# CYOP Probable cytosolic oligopeptidase A, Arabidopsis thaliana

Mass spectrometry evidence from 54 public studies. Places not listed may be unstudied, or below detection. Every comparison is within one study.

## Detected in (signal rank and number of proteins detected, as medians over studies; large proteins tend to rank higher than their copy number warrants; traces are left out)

• cell suspension culture  no. 160 of 4800 (1 study)
• leaf epidermis (Arabidopsis thaliana with Fusarium graminearum)  no. 460 of 3600 (1 study)
• leaf epidermis  no. 840 of 3700 (1 study)
• seedling (Arabidopsis thaliana with Actinacidiphila bryophytorum)  no. 680 of 2400 (1 study)
• seedling (Arabidopsis thaliana with Actinacidiphila cocklensis)  no. 720 of 2400 (1 study)
• seed  no. 570 of 1400 (3 studies, 440 to 570)
• mature pollen  no. 960 of 3700 (1 study)
• dry seed  no. 840 of 2800 (1 study)
• root  no. 1300 of 5700 (6 studies, 460 to 3200)
• cultured cells  no. 1100 of 3500 (3 studies, 560 to 1100)
• seedling  no. 1200 of 3800 (17 studies, middle half 700 to 1600)
• shoot  no. 1600 of 4400 (5 studies, 1300 to 4300)
• leaf  no. 1500 of 3100 (6 studies, 540 to 1700)
• whole plant  no. 2000 of 4600 (5 studies, 650 to 2400)
• rosette  no. 2000 of 3800 (3 studies, 1100 to 2400)

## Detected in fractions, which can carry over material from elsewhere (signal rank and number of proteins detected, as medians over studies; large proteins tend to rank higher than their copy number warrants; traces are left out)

• hypocotyl, cytosol  no. 140 of 2900 (1 study)
• cell suspension culture, soluble fraction  no. 240 of 6000 (1 study)
• cotyledon, soluble fraction  no. 180 of 1800 (1 study)
• seed, polysomes  no. 1100 of 5300 (1 study)
• seed, monosomes  no. 1800 of 6300 (1 study)

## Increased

• simultaneous copper and iron deficiency vs control, in rosette leaves of hydroponically grown Arabidopsis thaliana Col-0 plants: 1.5-fold (n=4)
• G. diazotrophicus PAL5 volatiles (21 days) vs no volatiles, in roots of Arabidopsis thaliana seedlings: 6.7-fold (n=3)
• Cvi-0 vs Col-0, imbibed seeds, monosomal fraction, in seeds of Arabidopsis thaliana accession Cvi-0 vs seeds of Arabidopsis thaliana accession Col-0: 2.4-fold (n=3)
• Cvi-0 vs Col-0, imbibed seeds, polysomal fraction, in seeds of Arabidopsis thaliana accession Cvi-0 vs seeds of Arabidopsis thaliana accession Col-0: 2-fold (n=3)
• 72 h white light vs 0 h (etiolated), in whole seedlings of Arabidopsis thaliana Col-0 grown 3 days in the dark: 2.3-fold (n=3)
• 96 h white light vs 0 h (etiolated), in whole seedlings of Arabidopsis thaliana Col-0 grown 3 days in the dark: 2.2-fold (n=3)
• carbon starvation vs control with carbon, in atg8 nine-gene mutant, in Arabidopsis thaliana plants: 1.5-fold (n=4)

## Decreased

• cold (5 °C, 7 days) at low light vs 20 °C at standard light, both with dexamethasone, in leaves of hydroponically grown Arabidopsis thaliana plants carrying dexamethasone-inducible Agrobacterium ipt (DEX:IPT): 7.5-fold
• deg1 mutant vs wild type, normal light, in leaves of 5-week-old Arabidopsis thaliana Col-0 plants: 4.1-fold (n=4)
• 48 h vs 26 h after imbibition, in seeds of Arabidopsis thaliana Col-0: 1.8-fold (n=3)
• 72 h vs 48 h after imbibition, in seeds of Arabidopsis thaliana Col-0: 3-fold (n=3)
• imbibed (48 h) vs freshly harvested seeds, polysomal fraction, in seeds of Arabidopsis thaliana accession Col-0: 2.8-fold (n=3)
• cycloheximide (24 h) vs no cycloheximide (24 h), wild type, in 15-day-old Arabidopsis thaliana Col-0 seedlings grown on MS agar with 1% sucrose: quantified only in WT 24 h (n=5)